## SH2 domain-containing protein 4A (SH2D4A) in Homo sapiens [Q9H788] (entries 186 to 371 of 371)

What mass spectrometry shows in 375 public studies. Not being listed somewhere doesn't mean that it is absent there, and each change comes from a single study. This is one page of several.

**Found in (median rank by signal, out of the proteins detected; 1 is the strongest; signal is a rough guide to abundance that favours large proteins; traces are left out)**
embryoid bodies	rank 4300 of 9500 (1 study)
bone marrow mesenchymal stromal cells	rank 3400 of 5800 (1 study)
pancreatic tumor	rank 4000 of 8200 (2 studies, 3900 to 4200)
BT-20 cells	rank 4000 of 8100 (1 study)
patient-derived tumoroids	rank 3600 of 6600 (1 study)
pleura	rank 3400 of 5500 (1 study)
enteroids	rank 3600 of 6300 (1 study)
MFM223 and MDA-MB-231 cells	rank 3800 of 6900 (1 study)
transplanted colon organoids	rank 3100 of 4700 (1 study)
SK-OV-3 cells	rank 3200 of 4900 (1 study)
NCI-H2030 cells	rank 3600 of 6200 (1 study)
tumor	rank 3600 of 6200 (1 study)
PSN1 cells	rank 4300 of 8900 (1 study)
liver spheroids	rank 3500 of 5900 (1 study)
GAMG cells	rank 3900 of 7400 (1 study)
hepatocytes	rank 3300 of 5100 (3 studies, 2800 to 3500)
A431 cells	rank 4100 of 8000 (2 studies, 3900 to 4300)
colon organoids	rank 4100 of 7500 (1 study)
Capan-2 cells	rank 3300 of 4900 (1 study)
MM.1S cells	rank 4200 of 7600 (2 studies, 3900 to 4400)
SNU-387 cells	rank 3800 of 6300 (2 studies, 3300 to 4300)
Huh7 cells (Homo sapiens with Severe acute respiratory syndrome coronavirus 2)	rank 4100 of 7600 (1 study)
PEO1 cells	rank 3800 of 6300 (1 study)
AML cells	rank 3900 of 6600 (1 study)
ovarian clear cell carcinoma cells	rank 3700 of 6100 (1 study)
HUVEC-CS cells	rank 3700 of 5900 (1 study)
exocrine pancreas parenchyma	rank 3700 of 5900 (1 study)
Flp-In T-REx 293 cells	rank 4400 of 8300 (1 study)
SUM159PT cells	rank 4100 of 7200 (1 study)
LPS141 cells	rank 3900 of 6600 (1 study)
HT-1080 cells	rank 4500 of 8500 (2 studies, 4400 to 4600)
HFFF2 cells (Homo sapiens with Human betaherpesvirus 5)	rank 4000 of 6800 (1 study)
HEK293 cells	rank 4500 of 8700 (7 studies, 2900 to 5700)
colorectal tumor	rank 4900 of 10000 (1 study)
PANC-1 cells	rank 4400 of 8200 (2 studies, 3700 to 5100)
Flp-In 293 cells	rank 4300 of 7700 (1 study)
BT-474 cells	rank 3800 of 6100 (3 studies, 3400 to 4100)
SCaBER cells	rank 3600 of 5400 (1 study)
THP-1 cells	rank 4000 of 6500 (2 studies, 3900 to 4100)
LS174T cells	rank 3900 of 6000 (1 study)
iPSC-derived myoblasts	rank 3800 of 5700 (1 study)
pancreatic cancer cells	rank 4000 of 6300 (1 study)
prostate cancer cells	rank 5000 of 9600 (1 study)
breast	rank 4300 of 7300 (1 study)
cultured breast cell line	rank 4300 of 6900 (1 study)
KYSE-270 cells	rank 4700 of 8300 (1 study)
HepG2 cells	rank 4700 of 8200 (8 studies, middle half 4300 to 5400)
NCI-H660 cells	rank 5100 of 9500 (1 study)
lung adenocarcinoma cells	rank 4500 of 7100 (2 studies, 3500 to 5400)
HEK293T cells	rank 5000 of 8900 (4 studies, 4300 to 6600)
prostate cancer organoids	rank 4500 of 7100 (1 study)
K029A cells	rank 4300 of 6300 (1 study)
Ewing sarcoma cells	rank 4700 of 7300 (1 study)
293T cells	rank 4800 of 7600 (1 study)
293T cells (Homo sapiens with Severe acute respiratory syndrome coronavirus 2)	rank 4800 of 7600 (1 study)
HEK293 Flp-In cells	rank 5100 of 8400 (1 study)
cultured cancer cells	rank 5100 of 8300 (1 study)
BJ-5ta cells	rank 4400 of 6400 (1 study)
breast tumor	rank 4600 of 6700 (1 study)
T47D cells	rank 4600 of 6900 (1 study)
iPSC-derived macrophages	rank 5400 of 9100 (1 study)
OV231 cells	rank 4800 of 7200 (1 study)
giant cell tumor of bone cells	rank 4800 of 7000 (1 study)
induced pluripotent stem cells	rank 4800 of 7200 (1 study)
SK-MEL-28 cells	rank 6000 of 11000 (1 study)
ovarian tumor	rank 4900 of 7300 (3 studies, 4000 to 5200)
SW1463 cells	rank 5500 of 8600 (1 study)
valve interstitial cells	rank 5200 of 7600 (1 study)
IMR-90 cells	rank 5200 of 7500 (1 study)
SU.86.86 cells	rank 5400 of 7900 (1 study)

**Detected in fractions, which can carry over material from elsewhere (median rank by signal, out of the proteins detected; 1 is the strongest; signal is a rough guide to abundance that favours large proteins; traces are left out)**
fibroblasts, cytosol (Homo sapiens with Murine respirovirus)	rank 1500 of 5900 (1 study)
Huh7 cells, cytoplasm	rank 1500 of 5700 (1 study)
fibroblasts, cytosol	rank 1600 of 6100 (1 study)

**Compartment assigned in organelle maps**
cytoplasm	MRC-5 cells, fibroblasts, liver
cytosol	SGBS adipocytes, SGBS preadipocytes

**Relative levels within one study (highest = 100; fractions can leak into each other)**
pleura cancer cell lines 100, thyroid cancer cells 82, ovary cancer cell lines 55, stomach cancer cell lines 51, down to soft tissue cancer cell lines 9
SK-BR-3 cells 100, HCC1937 cells 72, HCC1954 cells 67, MCF7 cells 47, down to HCC1569 cells 30
BT-20 cells 100, HCC1419 cells 94, SUM149PT cells 78, HCC38 cells 72, down to MCF7 cells 44
SUM185PE cells 100, HCC1937 cells 49, MDA-MB-468 cells 49, MDA-MB-231 cells 47, down to HCC1599 cells 20
hepatic stellate cells 100, hepatocytes 42, liver sinusoidal endothelial cells 9
foreskin fibroblasts 100, induced pluripotent stem cells 16, embryoid bodies 13
RKO cells 100, HT-29 cells 66, induced pluripotent stem cells 29
foreskin fibroblasts 100, embryonic stem cells 32, embryoid bodies 31
embryoid bodies 100, foreskin fibroblasts 92, embryonic stem cells 39
SUP-B15 cells 100, COG-LL-394h cells 95, Kasumi-10 cells 91, Kasumi-2 cells 75, down to RPMI-8402 cells 6
RPE1 cells 100, HCT116 cells 58, HEK293T cells 11, U2OS cells 5
HLE cells 100, HLF cells 82, Hep3B cells 65, Huh7 cells 53, down to HepG2 cells 13
BLM cells 100, NCI-H2030 cells 92, NCI-H1975 cells 80, A431 cells 76, down to SK-MEL-147 cells 7
AsPC-1 cells 100, Panc 10.05 cells 64, SW1990 cells 40, HPAC cells 36, down to MIA PaCa-2 cells 1
HLE cells 100, HLF cells 82, Hep3B cells 65, Huh7 cells 52, down to HepG2 cells 13

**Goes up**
term vs second trimester gestation — extracellular vesicles isolated from human amniotic fluid — 2.3× (n=6)
DZNep vs vehicle, mock-infected — primary normal human bronchial epithelial cells (NHBE) grown in culture — 1.6× (n=6)
SARS-CoV-2 infection (24 h) vs mock — human Calu-3 cells — 1.4× (n=3)
embryoid body differentiation vs undifferentiated stem cells — embryoid bodies differentiated from human HS980 embryonic stem cells vs human HS980 embryonic stem cells — 2.5× (n=3)
active eosinophilic esophagitis vs controls without active disease — esophageal biopsies from people — 1.7× (n=15)
10 µM DUBTAC A1 (48 h) vs DMSO — human Huh7 cells — 1.6× (n=3)
DMAG-17 (3 days) vs untreated — proliferative early-passage human IMR90 lung fibroblasts — 1.6× (n=3)
iPSC-derived endothelial cells (day 21) vs undifferentiated iPSCs — human iPSC-derived endothelial cells vs human induced pluripotent stem cells — 3.2× (n=3)
day 17 of differentiation vs day 0 — human induced pluripotent stem cells differentiated into keratinocytes in culture — 4.7× (n=5)
apical-out suspension culture vs Matrigel culture, both in differentiation medium for 6 days — human jejunal enteroids derived from adult stem cells — 6.4× (n=4)
long-term estrogen-deprived (LTED) vs parental, both serum-starved and unstimulated — human MCF7 breast cancer cells — 1.5× (n=3)
EZH2 inhibitor vs DMSO — human OCI-Ly8 diffuse large B cell lymphoma cells — 1.8× (n=4)
DOT1L inhibitor plus EZH2 inhibitor vs DMSO — human OCI-Ly8 diffuse large B cell lymphoma cells — 1.5× (n=4)
day 59 duct-like organoids vs day 13 pancreatic progenitors — pancreatic cells differentiated in vitro from human embryonic stem cell line HUES8 — 2.8× (n=3)
long-term zinc treatment vs untreated — human PC-3 prostate cancer cells — 2.1× (n=3)
palbociclib alone (enlarged) vs palbociclib plus Torin1 for 6 days — human RPE1 cells arrested in G1 with palbociclib — 2.9× (n=3)
enlarged cells vs contact-inhibited cells, both in palbociclib for 6 days — human RPE1 cells arrested in G1 with palbociclib — 2.6× (n=3)
rosiglitazone vs DMSO (8 days) — in vitro differentiated human SGBS adipocytes — 2.1× (n=3)
10 µM TBBPA vs DMSO (8 days) — in vitro differentiated human SGBS adipocytes — 2.4× (n=4)
10 µM TCBPA vs DMSO (8 days) — in vitro differentiated human SGBS adipocytes — 2.4× (n=4)
500 nM decitabine vs untreated — human SKOV3-IP1 ovarian cancer cells — 3.4× (n=3)
TBXT-inhibiting DARPin D4 vs control DARPin E3_5, both with non-targeting sgRNA — human UM-Chor1 chordoma cells expressing Cas9 — 1.5× (n=3)

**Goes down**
6 Gy irradiation (48 h) vs untreated, in PBRM1 knockout cells — human 1BR3-hTERT immortalized fibroblasts — 1.6× (n=2)
thalidomide-degrader-resistant vs parental — human A1847 ovarian cancer cells — 2.1× (n=4)
adipogenic differentiation (14 days) vs undifferentiated — human bone marrow-derived mesenchymal stromal cells expanded in culture — quantified only in MSC (n=5)
conversion into adipocyte-like cells vs non-converted fibroblasts — normal human dermal fibroblasts cultured in vitro — 89× (n=6)
rosiglitazone vs solvent control — adipocytes differentiated in culture from stromal vascular fraction cells of human subcutaneous adipose tissue — 1.6× (n=7)
embryoid bodies vs iPSCs — embryoid bodies differentiated from human hi12 iPSCs vs human hi12 induced pluripotent stem cells — 1.3× (n=3)
HSV-1 infection 48 h vs 0 h — human gingival fibroblasts cultured in vitro — 1.5× (n=3)
HSV-1 infection 72 h vs 0 h — human gingival fibroblasts cultured in vitro — 1.7× (n=3)
CSC-enriched spheroids in serum-free 3D culture vs adherent parental cells in serum-containing medium — human HCT116 colorectal cancer cells — 2.3× (n=3)
chronic heat stress 39 °C for 1 day vs 37 °C, Hsp90β knockout — human HEK293T cells — 1.6× (n=3)
HCMV infection (48 h) vs mock, in ZAP knockout cells — human HFF-1 foreskin fibroblasts — 1.5× (n=4)
Torin2 (24 h) vs DMSO — human HMC3 microglial cells — 1.7× (n=3)
LYN knockout vs wild type — secreted proteins in serum-free conditioned medium of human HS-5 bone marrow stromal cells — quantified only in LYN WT (n=3)
CD44 siRNA knockdown vs control — human Hs578T breast cancer cells — 1.4× (n=3)
Inflachromene (5 days) vs untreated — proliferative early-passage human IMR90 lung fibroblasts — 1.5× (n=3)
hydrogen peroxide (2 h, lysed 24 h later) vs untreated — proliferative early-passage human IMR90 lung fibroblasts — 1.7× (n=3)
day 4 vs day 0 of neuronal differentiation — H9 human embryonic stem cells differentiating into induced neurons by NGN2 induction — 1.5× (n=2)
day 6 vs day 0 of neuronal differentiation — H9 human embryonic stem cells differentiating into induced neurons by NGN2 induction — 2.3× (n=2)
day 8 vs day 0 of neuronal differentiation — H9 human embryonic stem cells differentiating into induced neurons by NGN2 induction — 3.5× (n=2)
day 10 vs day 0 of neuronal differentiation — H9 human embryonic stem cells differentiating into induced neurons by NGN2 induction — 4.1× (n=2)
day 12 vs day 0 of neuronal differentiation — H9 human embryonic stem cells differentiating into induced neurons by NGN2 induction — 5× (n=2)
day 7 of neuronal induction vs undifferentiated iPSCs — human iPSC-derived cells carrying doxycycline-inducible NGN2, cultured feeder-free — quantified only in iPSC (n=3)
day 14 of neuronal induction vs undifferentiated iPSCs — human iPSC-derived cells carrying doxycycline-inducible NGN2, cultured feeder-free — quantified only in iPSC (n=3)
iPSC 201B7 vs parental dermal fibroblasts — human induced pluripotent stem cells 201B7 vs human dermal fibroblasts HDF1388 in culture — 10× (n=3)
day 3 of neuronal differentiation vs undifferentiated iPSCs — human KOLF2.1J iPSCs differentiated into neurons in culture — 2.6× (n=5)
10 nM R1881 vs ethanol vehicle — human LNCaP cells grown in charcoal-stripped serum medium — 1.7× (n=3)
compound T (48 h) vs DMSO — human LNCaP cells — 1.5× (n=3)
squamous cell carcinoma vs adenocarcinoma — early-stage non-small cell lung cancer tumours — 1.5× (n=32)
large cell neuroendocrine carcinoma vs adenocarcinoma — early-stage non-small cell lung cancer tumours — 1.9× (n=10)
co-culture with neural progenitor cells vs spheroids alone — human MCF-7 breast cancer cells FACS-sorted from 3D spheroids — 1.7× (n=4)
WEHI-092 (10 µM, 24 h) vs DMSO — human MDA-MB-231 breast cancer cells — 1.6× (n=4)
IGF1 supplementation vs none, day 8 of differentiation — primary human myotubes differentiated in culture from skeletal muscle myoblasts in serum-free medium — 1.6× (n=4)
IGF1 supplementation vs none, day 9 of differentiation — primary human myotubes differentiated in culture from skeletal muscle myoblasts in serum-free medium — 1.6× (n=4)
IGF1 supplementation vs none, day 10 of differentiation — primary human myotubes differentiated in culture from skeletal muscle myoblasts in serum-free medium — 1.8× (n=4)
day 10 vs day 1 of differentiation, with IGF1 — primary human myotubes differentiated in culture from skeletal muscle myoblasts in serum-free medium — 2.5× (n=4)
500 nM brequinar (7 days) vs DMSO — human PaTu-8902 pancreatic cancer cells — 1.4× (n=3)
KSFM vs MEM culture medium in RWPE-1 cells — human RWPE-1 benign prostate epithelial cells — 1.7× (n=3)
SW620 vs SW480 cells — human SW620 colorectal adenocarcinoma cells vs human SW480 colorectal adenocarcinoma cells — 1.7× (n=3)

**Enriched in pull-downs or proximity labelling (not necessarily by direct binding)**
heparin pull-down vs biotin alone — pull-downs with NeutrAvidin beads from lysates of human bone marrow stromal cells — quantified only in heparin (n=5)
RPN11-tag pull-down vs untagged wild-type control, both crosslinked — streptavidin pull-downs from human HCT116 cells — quantified only in RPN11 bait (n=2)
wild-type eGFP-FUS co-IP vs FLAG-eGFP control co-IP — anti-GFP co-IPs from human HEK293T cells expressing eGFP-tagged proteins — quantified only in WT FUS (n=3)
anti-DCAF1 pull-down vs IgG pull-down, VPR08 (150)-treated cells — immunoprecipitates from human JJN3 myeloma cells — quantified only in DCAF1 VPR08 150 (n=3)
TurboID-TRIM52 pull-down vs TurboID-EGFP pull-down, both untreated — streptavidin pull-downs of biotinylated proteins from human RKO cells expressing TurboID-TRIM52 vs streptavidin pull-downs of biotinylated proteins from human RKO cells expressing TurboID-EGFP — 2.2× (n=3)

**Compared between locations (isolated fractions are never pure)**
fibroblasts vs iPSCs — Homo sapiens — 6.2× higher (n=3)
foreskin fibroblasts vs H9 embryonic stem cells — Homo sapiens — 3.1× higher (n=3)
foreskin fibroblasts vs HS980 embryonic stem cells — Homo sapiens — 2.3× higher (n=3)
HepG2 cells vs PH5CH hepatocytes — Homo sapiens — 4.1× lower (n=3)
HLE cells vs PH5CH hepatocytes — Homo sapiens — 1.8× higher (n=3)
HT-29 cells vs iPSCs — Homo sapiens — 2.3× higher (n=3)
liver sinusoidal endothelial cells vs hepatocytes — Homo sapiens — 4.3× lower (n=3)
RKO cells vs iPSCs — Homo sapiens — 3.4× higher (n=3)
fibroblast-like synoviocytes vs mesenchymal stromal cells — Homo sapiens — 1.6× higher (n=5)

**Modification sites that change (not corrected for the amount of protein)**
S124 phosphorylation (Q9H788): 10% serum (10 min) vs untreated — human HaCaT cells — 2.8× higher (n=4)
S235 phosphorylation (Q9H788): 10% serum (10 min) vs untreated — human DLD-1 cells — 1.9× lower (n=4)
S235 phosphorylation (Q9H788): vvDD-IL2 vaccinia virus infection vs mock — human PANC-1 pancreatic carcinoma cells — 1.4× higher (n=4)
S261 phosphorylation (Q9H788): Salmonella infection for 2 h vs 30 min — human HCT116 cells — 2× lower (n=3)
S261 phosphorylation (Q9H788): USP7 inhibitor (2 h) vs untreated — human retinal pigment epithelial cells — 2.1× higher (n=3)
S261 phosphorylation (Q9H788): USP7 inhibitor (4 h) vs untreated — human retinal pigment epithelial cells — 2.9× higher (n=2)
S261 phosphorylation (Q9H788): LB-100 (4 µM, 12 h) vs untreated — human SW-480 colorectal adenocarcinoma cells — 6.4× higher (n=4)
S315 phosphorylation (Q9H788): SARS-CoV-2 infection (24 h) vs mock — human A549-ACE2 cells — 2.4× higher (n=3)
S315 phosphorylation (Q9H788): CRP-XL (10 µg/ml, 5 min) vs resting — washed blood platelets from healthy adult volunteers — 2.1× higher (n=5)
S315 phosphorylation (Q9H788): 10% serum (10 min) vs untreated — human BT-474 cells — 1.6× higher (n=4)
S315 phosphorylation (Q9H788): 10% serum (10 min) vs untreated — human cardiac myocytes (HCM) in culture — 1.8× higher (n=4)
S315 phosphorylation (Q9H788): 10% serum (10 min) vs untreated — human DLD-1 cells — 3.4× higher (n=4)
S315 phosphorylation (Q9H788): 10% serum (10 min) vs untreated — human HaCaT cells — 3.8× higher (n=4)
S315 phosphorylation (Q9H788): Salmonella infection (30 min) vs uninfected — human HCT116 cells — 2.5× higher (n=3)
S315 phosphorylation (Q9H788): Salmonella infection (2 h) vs uninfected — human HCT116 cells — 1.5× higher (n=3)
S315 phosphorylation (Q9H788): Salmonella infection for 2 h vs 30 min — human HCT116 cells — 1.5× lower (n=3)
S315 phosphorylation (Q9H788): 10% serum (10 min) vs untreated — human HepG2 cells — 1.5× higher (n=4)
S315 phosphorylation (Q9H788): 10% serum (10 min) vs untreated — human ML-1 cells — 2.7× higher (n=4)
S315 phosphorylation (Q9H788): 2 µM rosiglitazone vs solvent control — differentiated human SGBS adipocytes at day 12 — 1.5× lower (n=4)
S315 phosphorylation (Q9H788): differentiated adipocytes (solvent) vs preadipocytes — differentiated human SGBS adipocytes at day 12 vs human SGBS preadipocytes — 1.5× lower (n=4)
S315 phosphorylation (Q9H788): LB-100 (4 µM, 12 h) vs untreated — human SW-480 colorectal adenocarcinoma cells — 2.5× higher (n=4)
S315 phosphorylation (Q9H788): hypertonic shock for 5 min vs untreated control — human WTC11 induced pluripotent stem cells in pluripotency medium — 4.9× higher (n=4)